**BAAT_C domain-containing protein (CELE_T05E7.1), Caenorhabditis elegans**

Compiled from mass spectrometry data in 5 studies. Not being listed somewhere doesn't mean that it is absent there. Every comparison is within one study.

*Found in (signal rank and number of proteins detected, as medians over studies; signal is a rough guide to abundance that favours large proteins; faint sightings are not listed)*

- whole organism: rank 2900 of 5300 (1 study)

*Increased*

- L3 larvae (exiting dauer) vs dauer larvae [whole daf-2(e1370) mutant Caenorhabditis elegans larvae]: quantified only in L3 larva (n=3)

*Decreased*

- day 6 vs day 0, wild type [insoluble protein aggregates from Caenorhabditis elegans]: 8.7× (n=3)
- day 5 vs day 1 of adulthood, wild type [whole adult C. elegans worms]: quantified only in WT day 1 (n=4)

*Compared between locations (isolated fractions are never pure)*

- gonad vs intestine, tissue pooled from five worms [Caenorhabditis elegans]: quantified only in intestine, 5 worms (n=4)